**Mycolicibacterium smegmatis MSMEG_0909 Acyl-ACP thioesterase superfamily protein [A0QQX4]**

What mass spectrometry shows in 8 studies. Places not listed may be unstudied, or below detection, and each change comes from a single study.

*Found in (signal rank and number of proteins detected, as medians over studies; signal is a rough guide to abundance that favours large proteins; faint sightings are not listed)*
• cultured cells — no. 720 of 2800 (7 studies, 420 to 1100)

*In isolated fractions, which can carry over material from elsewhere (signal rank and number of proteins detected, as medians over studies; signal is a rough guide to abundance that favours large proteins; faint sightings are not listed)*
• cultured cells, soluble fraction — no. 460 of 1600 (1 study)
• cultured cells, ribosomes — no. 660 of 3100 (1 study)